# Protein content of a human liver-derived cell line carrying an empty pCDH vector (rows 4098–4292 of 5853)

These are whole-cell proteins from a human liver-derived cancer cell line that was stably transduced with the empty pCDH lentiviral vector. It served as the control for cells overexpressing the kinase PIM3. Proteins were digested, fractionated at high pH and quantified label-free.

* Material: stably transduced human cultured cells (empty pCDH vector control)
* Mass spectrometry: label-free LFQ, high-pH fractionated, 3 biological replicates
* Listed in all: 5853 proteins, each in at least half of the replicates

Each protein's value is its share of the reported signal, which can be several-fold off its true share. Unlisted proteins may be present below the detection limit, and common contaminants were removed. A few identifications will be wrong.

* 5'(3')-deoxyribonucleotidase, cytosolic type (NT5C)  12 ppm
* Galectin-3-binding protein (LGALS3BP)  12 ppm
* NADH dehydrogenase [ubiquinone] 1 beta subcomplex subunit 3 (NDUFB3)  12 ppm, seen in 2 of 3
* Migration and invasion enhancer 1 (MIEN1)  12 ppm
* Calcium/calmodulin-dependent protein kinase type II subunit gamma (CAMK2G)  12 ppm
* TBC1 domain family member 24 (TBC1D24)  12 ppm
* E3 ubiquitin-protein ligase CBL (CBL)  12 ppm
* Synaptojanin-2 (SYNJ2)  12 ppm
* Protein zwilch homolog (ZWILCH)  12 ppm
* GDP-Man:Man(3)GlcNAc(2)-PP-Dol alpha-1,2-mannosyltransferase (ALG11)  12 ppm
* Haloacid dehalogenase-like hydrolase domain-containing protein 2 (HDHD2)  12 ppm
* Chromatin assembly factor 1 subunit A (CHAF1A)  12 ppm
* Ras-related protein Rab-24 (RAB24)  12 ppm
* Focadhesin (FOCAD)  12 ppm
* Zinc transporter 6 (SLC30A6)  12 ppm
* LETM1 domain-containing protein 1 (LETMD1)  12 ppm
* tRNA (guanine-N(7)-)-methyltransferase (METTL1)  12 ppm
* Serine/threonine-protein phosphatase 2A 56 kDa regulatory subunit gamma isoform (PPP2R5C)  12 ppm
* Metal-response element-binding transcription factor 2 (MTF2)  12 ppm
* DNA excision repair protein ERCC-1 (ERCC1)  12 ppm
* BTB/POZ domain-containing protein KCTD5 (KCTD5)  12 ppm
* Nuclear envelope pore membrane protein POM 121C (POM121C)  12 ppm
* Menin (MEN1)  12 ppm
* Large ribosomal subunit protein bL17m (MRPL17)  12 ppm
* Protein prenyltransferase alpha subunit repeat-containing protein 1 (PTAR1)  12 ppm
* Protein regulator of cytokinesis 1 (PRC1)  12 ppm
* Hepatic triacylglycerol lipase (LIPC)  12 ppm
* Golgi phosphoprotein 3-like (GOLPH3L)  12 ppm
* NAD-capped RNA hydrolase NUDT12 (NUDT12)  12 ppm
* WD repeat-containing protein 48 (WDR48)  12 ppm
* Protein O-glucosyltransferase 1 (POGLUT1)  12 ppm
* Nuclear transcription factor Y subunit gamma (NFYC)  12 ppm
* Unconventional prefoldin RPB5 interactor 1 (URI1)  12 ppm
* Sentrin-specific protease 3 (SENP3)  12 ppm
* E3 ubiquitin-protein ligase RNF25 (RNF25)  12 ppm
* 5'-nucleotidase domain-containing protein 3 (NT5DC3)  12 ppm
* Protein Smaug homolog 2 (SAMD4B)  12 ppm, seen in 2 of 3
* ATP synthase mitochondrial F1 complex assembly factor 2 (ATPAF2)  12 ppm
* Armadillo repeat-containing X-linked protein 3 (ARMCX3)  12 ppm
* NHS-like protein 3 (NHSL3)  12 ppm
* Riboflavin kinase (RFK)  12 ppm
* Zinc finger protein 787 (ZNF787)  12 ppm
* Something about silencing protein 10 (UTP3)  12 ppm
* Partitioning defective 3 homolog (PARD3)  12 ppm
* Trimeric intracellular cation channel type B (TMEM38B)  12 ppm
* WD repeat-containing protein 62 (WDR62)  11 ppm
* Protein lin-7 homolog C (LIN7C)  11 ppm
* Sperm-associated antigen 5 (SPAG5)  11 ppm
* Deoxyribonuclease-2-alpha (DNASE2)  11 ppm
* (3R)-3-hydroxyacyl-CoA dehydrogenase (HSD17B8)  11 ppm
* Protein DPCD (DPCD)  11 ppm
* Mitochondrial assembly of ribosomal large subunit protein 1 (MALSU1)  11 ppm
* Vitamin K epoxide reductase complex subunit 1 (VKORC1)  11 ppm, seen in 2 of 3
* Dehydrogenase/reductase SDR family member 6 (BDH2)  11 ppm
* Endoribonuclease YbeY (YBEY)  11 ppm
* Immunoglobulin superfamily member 3 (IGSF3)  11 ppm
* ATPase family gene 2 protein homolog A (AFG2A)  11 ppm
* Lysophosphatidylcholine acyltransferase 1 (LPCAT1)  11 ppm
* Tonsoku-like protein (TONSL)  11 ppm
* Eukaryotic translation initiation factor 4E-binding protein 1 (EIF4EBP1)  11 ppm
* Glutathione peroxidase 1 (GPX1)  11 ppm
* Mothers against decapentaplegic homolog 4 (SMAD4)  11 ppm
* DNA replication complex GINS protein PSF3 (GINS3)  11 ppm
* Splicing factor ESS-2 homolog (ESS2)  11 ppm
* Evolutionarily conserved signaling intermediate in Toll pathway, mitochondrial (ECSIT)  11 ppm
* 3-phosphoinositide-dependent protein kinase 1 (PDPK1/PDPK2P)  11 ppm
* RNA-binding protein 33 (RBM33)  11 ppm
* N-alpha-acetyltransferase 38, NatC auxiliary subunit (NAA38)  11 ppm
* Mediator of RNA polymerase II transcription subunit 15 (MED15)  11 ppm
* Protein YIPF4 (YIPF4)  11 ppm
* Cyclin-H (CCNH)  11 ppm
* Ubiquitin-associated and SH3 domain-containing protein B (UBASH3B)  11 ppm
* Cytochrome c oxidase subunit 7A2-like, mitochondrial (COX7A2L)  11 ppm
* Ribosome biogenesis protein SLX9 homolog (SLX9)  11 ppm
* Ras-related protein Rab-11A (RAB11A)  11 ppm
* Dynein axonemal assembly factor 10 (DNAAF10)  11 ppm
* Bis(5'-adenosyl)-triphosphatase ENPP4 (ENPP4)  11 ppm
* tRNA (guanine(37)-N(1))-methyltransferase (TRMT5)  11 ppm
* WW domain-binding protein 2 (WBP2)  11 ppm
* Retinol dehydrogenase 10 (RDH10)  11 ppm
* RNA-binding protein 5 (RBM5)  11 ppm
* Ras-related protein Rab-12 (RAB12)  11 ppm
* N-alpha-acetyltransferase 30 (NAA30)  11 ppm
* Ecotropic viral integration site 5 protein homolog (EVI5)  11 ppm
* Sperm-associated antigen 7 (SPAG7)  11 ppm
* DNA repair protein XRCC4 (XRCC4)  11 ppm
* Probable tRNA(His) guanylyltransferase (THG1L)  11 ppm
* DNA-directed RNA polymerases I, II, and III subunit RPABC5 (POLR2L)  11 ppm, seen in 2 of 3
* Zinc finger CCCH domain-containing protein 8 (ZC3H8)  11 ppm
* Mixed lineage kinase domain-like protein (MLKL)  11 ppm
* ADP-ribosylation factor-binding protein GGA3 (GGA3)  11 ppm
* GDP-D-glucose phosphorylase 1 (GDPGP1)  11 ppm
* 55 kDa erythrocyte membrane protein (MPP1)  11 ppm
* COMM domain-containing protein 1 (COMMD1)  11 ppm
* AT-rich interactive domain-containing protein 2 (ARID2)  11 ppm
* Ribosome quality control complex subunit NEMF (NEMF)  11 ppm
* Growth/differentiation factor 15 (GDF15)  11 ppm
* Diacylglycerol lipase-beta (DAGLB)  11 ppm
* Transcription factor 12 (TCF12)  11 ppm
* Glycerol-3-phosphate acyltransferase 4 (GPAT4)  11 ppm
* General transcription and DNA repair factor IIH helicase subunit XPD (ERCC2)  11 ppm
* Ribosome production factor 1 (RPF1)  11 ppm
* Katanin p80 WD40 repeat-containing subunit B1 (KATNB1)  11 ppm
* Myotubularin-related protein 12 (MTMR12)  11 ppm
* Zinc finger protein 609 (ZNF609)  11 ppm
* Integrator complex assembly factor WDR73 (WDR73)  11 ppm
* Tyrosine-protein phosphatase non-receptor type substrate 1 (SIRPA/SIRPB1)  11 ppm
* Poly [ADP-ribose] polymerase 2 (PARP2)  11 ppm
* Protein kinase C delta type (PRKCD)  11 ppm
* Integrator complex subunit 9 (INTS9)  11 ppm
* Gem-associated protein 2 (GEMIN2)  11 ppm
* Coiled-coil domain-containing protein 97 (CCDC97)  11 ppm
* HEAT repeat-containing protein 6 (HEATR6)  11 ppm
* Mitochondrial Rho GTPase 1 (RHOT1)  11 ppm
* E3 ubiquitin-protein ligase RNF170 (RNF170)  11 ppm
* Polypeptide N-acetylgalactosaminyltransferase 4 (GALNT4)  11 ppm
* Transcription initiation factor IIA subunit 1 (GTF2A1)  11 ppm
* Iron-sulfur cluster transfer protein NUBPL (NUBPL)  11 ppm
* Unconventional myosin-XIX (MYO19)  11 ppm
* Peroxisomal membrane protein PEX14 (PEX14)  11 ppm
* Ran-binding protein 10 (RANBP10)  11 ppm
* Rab9 effector protein with kelch motifs (RABEPK)  11 ppm
* UDP-galactose translocator (SLC35A2)  11 ppm
* EPM2A-interacting protein 1 (EPM2AIP1)  11 ppm
* Protein C10 (C12orf57)  11 ppm
* E3 ubiquitin-protein ligase RNFT1 (RNFT1)  11 ppm
* 12S rRNA N(4)-cytidine methyltransferase METTL15 (METTL15/METTL15P1)  11 ppm
* Nostrin (NOSTRIN)  11 ppm
* rRNA methyltransferase 1, mitochondrial (MRM1)  11 ppm
* Cohesin subunit SA-1 (STAG1)  11 ppm
* DNA replication complex GINS protein PSF1 (GINS1)  11 ppm
* Transcription factor MafF (MAFF)  11 ppm
* Ras GTPase-activating-like protein IQGAP3 (IQGAP3)  11 ppm
* Plexin-B1 (PLXNB1)  11 ppm
* p53 and DNA damage-regulated protein 1 (PDRG1)  11 ppm
* Hepatocyte nuclear factor 1-alpha (HNF1A)  11 ppm
* Lysosomal cobalamin transport escort protein LMBD1 (LMBRD1)  11 ppm
* Cell division control protein 45 homolog (CDC45)  11 ppm
* Ras-specific guanine nucleotide-releasing factor RalGPS2 (RALGPS2)  11 ppm
* Phospholysine phosphohistidine inorganic pyrophosphate phosphatase (LHPP)  11 ppm
* Protein XRP2 (RP2)  11 ppm
* Probable E3 ubiquitin-protein ligase HERC1 (HERC1)  11 ppm
* Ganglioside-induced differentiation-associated protein 2 (GDAP2)  11 ppm
* tRNA (uracil-5-)-methyltransferase homolog A (TRMT2A)  11 ppm
* CUE domain-containing protein 2 (CUEDC2)  11 ppm
* Centrosomal protein of 41 kDa (CEP41)  11 ppm
* Rho guanine nucleotide exchange factor 18 (ARHGEF18)  11 ppm
* RING-type E3 ubiquitin-protein ligase PPIL2 (PPIL2)  11 ppm
* Phostensin (PPP1R18)  11 ppm
* Ubiquitin-conjugating enzyme E2 variant 2 (UBE2V2)  11 ppm, seen in 2 of 3
* Malonate--CoA ligase ACSF3, mitochondrial (ACSF3)  11 ppm
* Cytidine deaminase (CDA)  11 ppm
* Peptide deformylase, mitochondrial (PDF)  11 ppm
* Methyl-CpG-binding domain protein 3 (MBD3)  11 ppm
* V-type proton ATPase 116 kDa subunit a 2 (ATP6V0A2)  11 ppm
* Anoctamin-10 (ANO10)  10 ppm
* Integrator complex subunit 14 (INTS14)  10 ppm
* G protein-regulated inducer of neurite outgrowth 1 (GPRIN1)  10 ppm
* DNA-binding protein inhibitor ID-1 (ID1)  10 ppm
* Trafficking protein particle complex subunit 6B (TRAPPC6B)  10 ppm
* Metalloreductase STEAP3 (STEAP3)  10 ppm
* RNA-binding protein 7 (RBM7)  10 ppm
* NF-kappa-B inhibitor beta (NFKBIB)  10 ppm
* Glutamine-dependent NAD(+) synthetase (NADSYN1)  10 ppm
* NGFI-A-binding protein 2 (NAB2)  10 ppm
* TNF receptor-associated factor 4 (TRAF4)  10 ppm
* THO complex subunit 7 (THOC7)  10 ppm
* CDP-diacylglycerol--inositol 3-phosphatidyltransferase (CDIPT)  10 ppm
* OTU domain-containing protein 7B (OTUD7B)  10 ppm
* Leucyl-cystinyl aminopeptidase (LNPEP)  10 ppm
* Rho guanine nucleotide exchange factor 7 (ARHGEF7)  10 ppm
* AP-5 complex subunit zeta-1 (AP5Z1)  10 ppm
* tRNA-dihydrouridine(47) synthase [NAD(P)(+)]-like (DUS3L)  10 ppm
* Etoposide-induced protein 2.4 homolog (EI24)  10 ppm
* Tyrosine-protein phosphatase non-receptor type 6 (PTPN6)  10 ppm
* RNA-binding protein 28 (RBM28)  10 ppm
* Uncharacterized protein C1orf122 (C1orf122)  10 ppm
* Mitochondrial mRNA pseudouridine synthase RPUSD3 (RPUSD3)  10 ppm
* N-alpha-acetyltransferase 40 (NAA40)  10 ppm
* Protein kish-A (TMEM167A)  10 ppm
* Sodium/hydrogen exchanger 6 (SLC9A6)  10 ppm
* Cytochrome P450 2S1 (CYP2S1)  10 ppm
* Syntaxin-binding protein 5 (STXBP5)  10 ppm
* Transcription initiation factor IIE subunit beta (GTF2E2)  10 ppm
* RNA-binding motif, single-stranded-interacting protein 1 (RBMS1)  10 ppm
* Centrosome-associated protein CEP250 (CEP250)  10 ppm
* Acyl-coenzyme A thioesterase THEM4 (THEM4)  10 ppm
* AF4/FMR2 family member 4 (AFF4)  10 ppm
* Serine/threonine-protein kinase tousled-like 1 (TLK1)  10 ppm
* Guanine nucleotide exchange factor VAV2 (VAV2)  10 ppm
* MHC class II regulatory factor RFX1 (RFX1)  10 ppm
* Cytosolic arginine sensor for mTORC1 subunit 2 (CASTOR2)  10 ppm
* Derlin-1 (DERL1)  10 ppm
* Integrator complex subunit 5 (INTS5)  10 ppm
* Regulatory-associated protein of mTOR (RPTOR)  10 ppm